Arabidopsis thaliana F-box/LRR-repeat protein At4g14096 (At4g14096)

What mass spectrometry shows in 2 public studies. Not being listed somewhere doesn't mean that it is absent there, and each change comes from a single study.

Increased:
- Arabidopsis thaliana plants | nitrogen starvation vs control with nitrogen, in atg5 knockout | 1.5x (n=4)
- Arabidopsis thaliana plants | nitrogen starvation vs control with nitrogen, in atg7 knockout | 1.8x (n=4)

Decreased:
- 8-day-old dark-grown seedlings of Arabidopsis thaliana | lon1-1 mutant vs wild type Col-0 | 4.2x (n=3)